Title: NEK7 (NIMA related kinase 7) in Sus scrofa

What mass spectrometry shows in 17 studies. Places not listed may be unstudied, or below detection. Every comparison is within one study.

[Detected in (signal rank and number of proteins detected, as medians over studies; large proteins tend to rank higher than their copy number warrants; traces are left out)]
right ventricle  no. 1100 of 5000 (1 study)
left ventricle  no. 1100 of 5000 (1 study)
skeletal muscle  no. 1100 of 3000 (1 study)
pancreas  no. 1800 of 6500 (2 studies, 1500 to 2000)
right atrium  no. 1700 of 5200 (1 study)
artery  no. 1100 of 2100 (1 study)
pancreatic ductal organoids  no. 2400 of 8300 (1 study)
kidney  no. 1600 of 3300 (1 study)
longissimus dorsi muscle  no. 2000 of 5100 (1 study)
left atrium  no. 2100 of 5200 (1 study)
lung  no. 2000 of 4600 (1 study)
stomach fundus  no. 1600 of 2400 (1 study)
liver  no. 2500 of 5600 (1 study)
duodenum  no. 2000 of 3500 (1 study)
lung  no. 2800 of 6100 (1 study)
ileum  no. 2100 of 3300 (1 study)
peripheral blood mononuclear cells  no. 2000 of 2800 (1 study)
caudate nucleus  no. 2700 of 5100 (1 study)
jejunum  no. 2300 of 3500 (1 study)
lung lower lobe  no. 2200 of 3200 (1 study)
cecum  no. 2400 of 3500 (1 study)
pituitary gland  no. 3400 of 6400 (1 study)
endometrium  no. 3300 of 5100 (1 study)

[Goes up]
longissimus dorsi muscle of large-body Lijiang pigs | 6 months vs 0 months old, large-body Lijiang pigs | 3x (n=3)
longissimus dorsi muscle of small-body Lijiang pigs | 6 months vs 0 months old, small-body Lijiang pigs | 3.2x (n=3)

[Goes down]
skeletal muscle (tibialis cranialis) of 3.5-month-old pigs | Duchenne muscular dystrophy model (DMD exon 52 deletion) vs wild type | 1.7x (n=3)